**VITISV_000603 (40S ribosomal protein S7), Vitis vinifera [A5AWN5]**

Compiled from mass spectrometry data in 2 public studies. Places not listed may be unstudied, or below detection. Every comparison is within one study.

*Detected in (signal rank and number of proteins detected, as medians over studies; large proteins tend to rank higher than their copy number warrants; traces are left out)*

- leaf petiole — rank 90 of 3900 (1 study)
- leaf petiole (Vitis vinifera with Grapevine red blotch virus) — rank 95 of 4000 (1 study)
- young leaf (Vitis vinifera with Grapevine red blotch virus) — rank 400 of 2400 (1 study)
- young leaf — rank 450 of 2400 (1 study)
- leaf (Vitis vinifera with Grapevine red blotch virus) — rank 570 of 3000 (1 study)
- leaf — rank 590 of 2900 (1 study)
- berry skin (Vitis vinifera with Vitis berlandieri with Vitis riparia) — rank 390 of 1000 (1 study)
- berry skin — rank 490 of 1000 (1 study)
- berry skin (Vitis vinifera with Vitis labrusca) — rank 500 of 820 (1 study)